== PA1463 – CheW-like domain-containing protein, Pseudomonas aeruginosa ==

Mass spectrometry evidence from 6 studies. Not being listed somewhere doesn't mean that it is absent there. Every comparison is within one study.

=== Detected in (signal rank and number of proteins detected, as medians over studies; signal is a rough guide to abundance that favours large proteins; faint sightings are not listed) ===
- cultured cells	no. 2100 of 3800 (5 studies, 1200 to 2400)
- cultured cells (Pseudomonas aeruginosa with Pseudomonas phage WCHPA-P1)	no. 2000 of 3400 (1 study)
- cultured cells (Pseudomonas aeruginosa with Pseudomonas phage phiKZ)	no. 2200 of 3300 (1 study)